# THO complex 5 (THOC5), Sus scrofa

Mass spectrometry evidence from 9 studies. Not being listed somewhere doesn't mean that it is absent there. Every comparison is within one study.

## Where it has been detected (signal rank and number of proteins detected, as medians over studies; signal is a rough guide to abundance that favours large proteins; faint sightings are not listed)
granulosa cells; no. 820 of 3100 (1 study)
pancreas; no. 1500 of 6500 (2 studies, 960 to 2100)
endometrium; no. 2000 of 5100 (1 study)
cecum; no. 1900 of 3500 (1 study)
pancreatic ductal organoids; no. 3400 of 8300 (1 study)
liver; no. 3400 of 5600 (1 study)
anterior pituitary cells; no. 4000 of 6400 (1 study)

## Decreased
backfat of Ningxiang barrow pigs | 240 days vs 60 days of age | 1.5-fold (n=3)
backfat of Ningxiang barrow pigs | 360 days vs 60 days of age | 1.3-fold (n=3)

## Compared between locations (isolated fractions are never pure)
gastrointestinal mucus of adult pig | jejunum vs proximal colon | 1.8-fold higher (n=3)